Title: Ccnt1, Cyclin-T1, Mus musculus [Q9QWV9]

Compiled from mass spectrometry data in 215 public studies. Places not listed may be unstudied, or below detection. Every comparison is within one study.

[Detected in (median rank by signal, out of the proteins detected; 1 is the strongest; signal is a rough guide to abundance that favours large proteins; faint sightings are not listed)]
• hepatoma cells: rank 1600 of 8600 (1 study)
• Th17 cells: rank 1400 of 6000 (1 study)
• bone marrow inflammatory monocytes: rank 1500 of 6700 (1 study)
• cancer-associated fibroblasts: rank 1400 of 5500 (1 study)
• stomach: rank 1800 of 7700 (1 study)
• γδT17 cells: rank 1600 of 6100 (1 study)
• lymph node T cells: rank 1800 of 7000 (1 study)
• MutuDC cells: rank 1900 of 6400 (1 study)
• cortical projection neurons: rank 920 of 1400 (1 study)
• blood progenitor cells: rank 2300 of 8300 (1 study)
• Ba/F3 cells: rank 1900 of 5300 (2 studies, 1800 to 1900)
• B cells: rank 2100 of 6800 (2 studies, 1700 to 2600)
• activated splenocytes: rank 1900 of 5000 (1 study)
• CD8+ T cells: rank 2100 of 6700 (12 studies, middle half 1900 to 3100)
• MH22a cells: rank 2100 of 6300 (1 study)
• Th2 cells: rank 2300 of 7200 (2 studies, 1700 to 2900)
• T cells: rank 2300 of 6100 (3 studies, 1100 to 2600)
• NSC-34 cells: rank 2400 of 6300 (1 study)
• pancreatic cancer organoids: rank 2100 of 5100 (1 study)
• Hepa 1-6 cells: rank 2400 of 6100 (2 studies, 2000 to 2700)
• lung adenocarcinoma cells: rank 2300 of 5500 (1 study)
• small cell lung cancer cells: rank 2400 of 5700 (1 study)
• kidney medullary cells: rank 2100 of 4200 (1 study)
• NIH-3T3 cells: rank 2700 of 6800 (3 studies, 2000 to 3600)
• activated B cells: rank 2900 of 7800 (2 studies, 2400 to 3400)
• bone marrow pro/pre-B cells: rank 2100 of 4200 (1 study)
• N9 microglia: rank 2600 of 6300 (1 study)
• cytotoxic T cells: rank 2700 of 6600 (5 studies, 2500 to 2900)
• B16-F10 cells: rank 2900 of 7400 (1 study)
• colon epithelium (Mus musculus with Citrobacter rodentium): rank 2600 of 6300 (1 study)
• ML-1 cells: rank 2800 of 7000 (1 study)
• spleen B cells: rank 2600 of 5900 (2 studies, 2500 to 2800)
• retinal progenitor cells: rank 2400 of 4700 (1 study)
• AML cells: rank 2600 of 5600 (1 study)
• Neuro-2a cells: rank 3000 of 7200 (2 studies, 2700 to 3200)
• BV-2 cells: rank 2700 of 6200 (3 studies, 2400 to 3000)
• spinal cord neural stem cells: rank 2600 of 5400 (1 study)
• spinal cord stem cell cultures: rank 2500 of 4900 (1 study)
• blood myeloid cells: rank 2800 of 6000 (1 study)
• mammary tumor cells: rank 1900 of 2700 (1 study)
• Pfa1 cells: rank 2300 of 4100 (1 study)
• MEF cells: rank 2600 of 5100 (1 study)
• activated CD4+ T cells: rank 2500 of 4600 (2 studies, 2200 to 2900)
• natural killer cells: rank 2500 of 4600 (1 study)
• blood basophils: rank 2300 of 3700 (1 study)
• E0771 cells: rank 2900 of 6000 (1 study)
• muscle stem cells: rank 3200 of 6900 (1 study)
• CGR8 cells: rank 3000 of 6000 (1 study)
• ovary: rank 3500 of 7900 (1 study)
• fibroblasts: rank 3100 of 6400 (2 studies, 2600 to 3700)
• cortical neurons: rank 2900 of 5500 (3 studies, 2900 to 4100)
• embryo head: rank 3400 of 7400 (1 study)
• GT1-7 cells: rank 2600 of 4200 (1 study)
• embryonic fibroblasts: rank 3300 of 6700 (14 studies, middle half 2700 to 4000)
• hematopoietic progenitor cells: rank 3300 of 6600 (1 study)
• embryonic cerebral cortex: rank 3200 of 6200 (2 studies, 2600 to 3800)
• posterior presomitic mesoderm: rank 3500 of 7400 (1 study)
• mIMCD-3 cells: rank 2900 of 5100 (2 studies, 2100 to 3700)
• pluripotent stem cells: rank 3400 of 7000 (1 study)
• gastruloids: rank 2900 of 5000 (1 study)
• liver: rank 3500 of 7000 (13 studies, middle half 3100 to 4900)
• induced regulatory T cells: rank 2500 of 3800 (1 study)
• embryonic stem cells: rank 3200 of 5900 (14 studies, middle half 2800 to 3600)
• bEnd.3 cells: rank 3100 of 5600 (1 study)
• naive CD8+ T cells: rank 2900 of 4700 (2 studies, 2200 to 3600)
• LLC cells: rank 3100 of 5500 (1 study)
• retina: rank 3200 of 5800 (5 studies, 1800 to 4600)
• tenocytes: rank 3300 of 6200 (1 study)
• BMA3.1A7 cells: rank 3200 of 5500 (1 study)
• head: rank 3200 of 5800 (1 study)
• immortalized bone marrow-derived macrophages: rank 3200 of 5700 (2 studies, 2300 to 4200)
• hepatocytes: rank 3600 of 7100 (2 studies, 3400 to 3900)
• colon epithelial cells: rank 3600 of 6800 (3 studies, 3300 to 4400)
• bone marrow monocytes: rank 2800 of 4200 (1 study)
• iKras PDAC cells: rank 3100 of 5100 (1 study)
• thymus: rank 3900 of 7800 (3 studies, 2100 to 4000)
• bone marrow neutrophils: rank 2900 of 4200 (1 study)
• anterior presomitic mesoderm: rank 3900 of 7500 (1 study)
• CD4+ T cells: rank 3800 of 7100 (6 studies, 2700 to 4700)
• embryo: rank 3400 of 5700 (1 study)
• IMG microglial cells: rank 4000 of 7700 (2 studies, 3600 to 4400)
• microglia: rank 3900 of 7200 (2 studies, 3700 to 4100)
• spinal cord macrophages: rank 4200 of 8400 (1 study)
• cortical astrocytes: rank 3800 of 6500 (1 study)
• hippocampus: rank 4100 of 7500 (2 studies, 4000 to 4200)
• immortalized macrophages: rank 3300 of 4900 (1 study)
• primary myoblasts: rank 3400 of 5000 (2 studies, 2800 to 4000)
• femur: rank 3800 of 6200 (1 study)
• forebrain excitatory neurons: rank 3300 of 4700 (1 study)
• skin fibroblasts: rank 3500 of 5400 (1 study)
• somites: rank 4200 of 7500 (1 study)
• lung fibroblasts: rank 4100 of 7100 (1 study)
• LM3 cells: rank 3700 of 5800 (1 study)
• spermatogonia: rank 4200 of 7300 (1 study)
• podocytes: rank 4200 of 7400 (1 study)
• kidney: rank 4400 of 7900 (2 studies, 3600 to 5200)
• liver sinusoidal endothelial cells: rank 4000 of 6500 (1 study)
• pancreatic cancer cells: rank 4200 of 7100 (1 study)
• J774A.1 cells: rank 3800 of 5900 (1 study)
• C2C12 cells: rank 4000 of 6100 (2 studies, 3300 to 4600)
• neural retina: rank 4000 of 6200 (2 studies, 3200 to 4800)
• RAW264.7 cells: rank 4000 of 6200 (1 study)
• bone marrow-derived macrophages: rank 4100 of 6300 (3 studies, 2700 to 4300)
• cerebellum: rank 4200 of 6700 (4 studies, 3500 to 4800)
• AML12 cells: rank 3900 of 5600 (2 studies, 2500 to 5200)
• pelvis: rank 4100 of 6100 (1 study)
• pancreatic islets: rank 4900 of 8400 (3 studies, 3600 to 5200)
• MIN6 cells: rank 5000 of 8300 (1 study)
• brain: rank 5400 of 9700 (2 studies, 5300 to 5400)
• forearm bone: rank 4400 of 6400 (1 study)
• glomeruli: rank 5400 of 9700 (1 study)
• spleen: rank 5100 of 8400 (4 studies, 2800 to 5500)
• pancreas: rank 5000 of 7900 (1 study)
• cerebral cortex: rank 5400 of 8600 (1 study)
• lung: rank 5600 of 9100 (3 studies, 3900 to 6000)
• striatum: rank 5300 of 7700 (2 studies, 4400 to 6100)
• visceral adipose tissue: rank 5900 of 8700 (1 study)
• primary neurons: rank 6200 of 9200 (1 study)

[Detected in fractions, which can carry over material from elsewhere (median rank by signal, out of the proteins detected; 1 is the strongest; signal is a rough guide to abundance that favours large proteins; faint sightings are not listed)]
• embryonic stem cells, chromatin: rank 1800 of 7900 (1 study)

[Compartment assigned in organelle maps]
• endoplasmic reticulum (UniProt gives nucleus): cortical neurons
• nucleus: liver

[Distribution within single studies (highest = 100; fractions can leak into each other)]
• BV-2 cells 100, microglia 52, cultured microglia 13

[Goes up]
• anti-IgM (40 h) vs naive, in B cells purified from lymph nodes of adult C57BL/6 mice: 1.5-fold (n=3)
• anti-IgM + anti-CD40 + IL-4 (40 h) vs naive, in B cells purified from lymph nodes of adult C57BL/6 mice: 1.6-fold (n=3)
• with gut microbiota vs germ-free, both fed high oleic safflower oil diet, in liver of mice: 2.2-fold (n=5)
• 450 mOsm/l medium vs 350 mOsm/l control, both at 37 °C, in quiescent primary lung fibroblasts from mice, grown to confluence in culture: 1.4-fold (n=2)
• osmotic stress (sucrose 450 mosm/L, 24 h) vs control medium, both mock transfected, in mouse embryonic fibroblast (MEF) cells: 1.9-fold (n=5)
• osmotic stress (sucrose 450 mosm/L, 24 h) vs control medium, both Bpgm knockdown, in mouse embryonic fibroblast (MEF) cells: 2.2-fold (n=5)
• early pachytene vs zygotene spermatocytes, in sorted male germ cells from mouse testis: 1.9-fold (n=3)

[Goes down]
• Compound 27 Elovl1 inhibitor (5 days) vs vehicle, in cytoplasmic fraction of bone marrow cells from INR leukemic mice co-cultured with bone marrow endothelial cells: 1.6-fold (n=3)
• 2iL to serum/LIF for 3 days vs 2iL, in mouse E14Tg2a embryonic stem cells: 1.6-fold (n=3)
• 6-AN/Cys@ZIF-8 (24 h) vs untreated, in mouse Hepa1-6 hepatoma cells: 1.6-fold (n=4)
• differentiated enterocyte-like state (Wnt inhibition with IWP-2) vs crypt-like state (Wnt stimulation with CHIR99021), in mini-gut organoids grown from mouse Lgr5+ intestinal stem cells in Matrigel: 1.7-fold (n=3)
• differentiated (Wnt inhibition, IWP-2) vs crypt-like (Wnt stimulation, CHIR99021), in mini-gut organoids grown in Matrigel from mouse Lgr5+ intestinal stem cells: 1.9-fold (n=3)
• zygotene vs leptotene spermatocytes, in sorted male germ cells from mouse testis: 1.7-fold (n=3)

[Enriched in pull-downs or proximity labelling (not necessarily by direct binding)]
• Twinkle-K320E-APEX2 vs empty vector, in APEX2 proximity-labelling streptavidin pull-downs from mouse C2C12 myoblasts: quantified only in K320E-APEX2 (n=3)
• streptavidin beads vs biotin-blocked beads, in streptavidin pull-downs of nuclear extracts from mouse embryonic stem cells expressing the LiTEC proximity-labelling constructs: 11-fold (n=5)
• mTurbo-RBM7 (10 min biotin) vs untagged cells (10 min biotin), in streptavidin pull-downs from mouse embryonic stem cells: 9-fold (n=3)
• TRF2 ChIP vs IgG ChIP, in ChIP pull-downs of crosslinked chromatin from mouse liver: quantified only in TRF2 ChIP (n=4)
• MCM2-TurboID pull-down vs control, in streptavidin pull-downs of biotinylated proteins from S-phase synchronized mouse NIH3T3 cells: quantified only in MCM2 (n=2)
• POLE3-TurboID pull-down vs control, in streptavidin pull-downs of biotinylated proteins from S-phase synchronized mouse NIH3T3 cells: quantified only in POLE3 (n=2)
• POLE4-TurboID pull-down vs control, in streptavidin pull-downs of biotinylated proteins from S-phase synchronized mouse NIH3T3 cells: quantified only in POLE4 (n=2)
• Biotin-pd7SK pull-down vs scrambled Biotin-scr control, in streptavidin pull-downs with biotinylated RNA oligonucleotides from lysate of mouse NSC-34 cells: quantified only in 7SK pull-down (n=3)

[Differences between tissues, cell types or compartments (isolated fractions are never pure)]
• cerebellum vs frontal cortex, in Mus musculus: 1.5-fold higher (n=8)
• kidney vs liver, ZT4, in Mus musculus nuclear extract: 2-fold lower (n=3)
• kidney vs liver, ZT7, in Mus musculus nuclear extract: 2.1-fold lower (n=3)
• liver vs brain, in Mus musculus: 1.3-fold higher (n=2)
• lung vs liver, ZT7, in Mus musculus nuclear extract: 2.7-fold lower (n=3)

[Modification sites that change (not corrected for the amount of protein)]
• S494 phosphorylation (Q9QWV9): high KCl (56 mM, 5 min) vs low KCl (5.6 mM, 5 min), in cultured hippocampal neurons from mouse embryos (DIV21): 2.3-fold higher (n=4)
• S498 phosphorylation (Q9QWV9): pilocarpine-induced status epilepticus vs mock treatment, both 4 h after, diazepam given to both, in hippocampus of adult male C57BL/6N mice: 1.3-fold lower (n=4)